**UDP-glucose 4-epimerase (GALE) in Chlorocebus sabaeus [A0A0D9S886]**

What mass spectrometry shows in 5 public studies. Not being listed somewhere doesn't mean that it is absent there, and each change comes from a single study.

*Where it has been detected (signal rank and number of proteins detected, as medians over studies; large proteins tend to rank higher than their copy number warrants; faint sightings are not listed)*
- COS-7 cells	rank 1200 of 7900 (1 study)
- Vero E6 cells (Chlorocebus sabaeus with Severe acute respiratory syndrome coronavirus 2)	rank 1100 of 4300 (4 studies, 410 to 2200)
- Vero E6 cells	rank 1800 of 5100 (2 studies, 1200 to 2300)